**Mus musculus Exo1 (Exonuclease 1) [Q9QZ11]**

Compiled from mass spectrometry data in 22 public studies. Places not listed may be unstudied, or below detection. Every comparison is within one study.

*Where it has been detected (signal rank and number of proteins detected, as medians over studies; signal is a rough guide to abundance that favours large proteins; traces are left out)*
  E0771 cells  rank 2300 of 6000 (1 study)
  striatum  rank 4000 of 7800 (1 study)
  embryonic fibroblasts  rank 4300 of 7700 (3 studies, 630 to 4600)
  IMG microglial cells  rank 4500 of 8100 (1 study)
  embryonic stem cells  rank 4700 of 7200 (3 studies, 4000 to 4800)
  CD8+ T cells  rank 4700 of 6800 (1 study)

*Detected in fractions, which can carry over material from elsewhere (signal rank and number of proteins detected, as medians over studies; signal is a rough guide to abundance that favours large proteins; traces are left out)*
  cortical neurons, membranes  rank 570 of 1900 (1 study)

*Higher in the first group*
  CD8+ T cells from wild-type mice; CD3/CD28 stimulation for 48 h vs not stimulated, Foxk1 knockout: quantified only in KO 48 h (n=4)
  mouse embryonic stem cells (E14TG2a) differentiated towards epiblast-like cells; 24 h of epiblast-like cell induction vs untreated: 2.1x (n=4)
  mouse embryonic stem cells (E14TG2a) differentiated towards epiblast-like cells; 48 h of epiblast-like cell induction vs untreated: 2.4x (n=4)
  subcutaneous white adipose tissue of male C57BL/6J mice; cold (5 °C) vs thermoneutral (30 °C), 3 weeks: 1.8x (n=5)

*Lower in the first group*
  mouse embryonic fibroblasts and early iPSC colonies during reprogramming with Yamanaka factors; CYLD-deficient vs wild-type, day 3 of reprogramming: 1.8x (n=3)
  mouse embryonic fibroblasts and early iPSC colonies during reprogramming with Yamanaka factors; CYLD-deficient vs wild-type, day 4 of reprogramming: 1.8x (n=3)
  mouse embryonic fibroblasts and early iPSC colonies during reprogramming with Yamanaka factors; day 3 vs day 0 of reprogramming, wild-type: 1.8x (n=3)
  mouse EPP2 pancreatic cancer cells with doxycycline-induced Cas9; Elp3 knockout vs control, both with 50 nM rapamycin: 1.8x (n=5)
  mouse EPP2 pancreatic cancer cells with doxycycline-induced Cas9; 50 nM rapamycin (40 h) vs DMSO in Elp3 knockout cells: 1.6x (n=5)
  mouse Hepa1-6 hepatoma cells; 6-AN/Cys@ZIF-8 (24 h) vs untreated: quantified only in control (n=4)
  sorted male germ cells from mouse testis; zygotene vs leptotene spermatocytes: 13x (n=3)

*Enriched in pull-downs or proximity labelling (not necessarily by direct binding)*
  anti-HA pull-downs from mouse B3 pre-B cells; HA-IKZF1 wild-type pull-down vs control cells pull-down: quantified only in IKZF1 wild type (n=3)

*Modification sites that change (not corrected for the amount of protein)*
  S508 phosphorylation (Q9QZ11): ULK1/ULK2 double knockout mouse embryonic fibroblasts; HBSS starvation (1 h) vs fed DMEM, in ULK1-re-expressing cells: 2x lower (n=5)
  S589 phosphorylation (Q9QZ11): mouse embryonic stem cells grown in SILAC medium; etoposide (0.5 µM, 4 h) vs untreated: 1.9x lower (n=2)
  S628 phosphorylation (Q9QZ11): ULK1/ULK2 double knockout mouse embryonic fibroblasts; HBSS starvation (1 h) vs fed DMEM, in ULK1-re-expressing cells: 1.7x lower (n=5)
  S737 phosphorylation (Q9QZ11): mouse Ba/F3 pro-B cells expressing JAK2; JAK2 V617F vs wild-type JAK2, both untreated: quantified only in WT untreated (n=4)
  S737 phosphorylation (Q9QZ11): mouse Ba/F3 pro-B cells expressing JAK2; EPO vs untreated, wild-type JAK2: quantified only in WT untreated (n=4)
  S737 phosphorylation (UID28150): mouse IB10 embryonic stem cells; 1 Gy X-rays vs unirradiated, 0.5 h after irradiation: 1.7x higher (n=6)
  S737 phosphorylation (UID28150): mouse IB10 embryonic stem cells; 1 Gy X-rays vs unirradiated, 4 h after irradiation: 1.6x higher (n=6)
  S806 phosphorylation (Q9QZ11): ULK1/ULK2 double knockout mouse embryonic fibroblasts; HBSS starvation (1 h) vs fed DMEM, in ULK1-re-expressing cells: 1.5x lower (n=5)
  T815 phosphorylation (Q9QZ11): ULK1/ULK2 double knockout mouse embryonic fibroblasts; HBSS starvation (1 h) vs fed DMEM, in ULK1-re-expressing cells: 2.5x lower (n=5)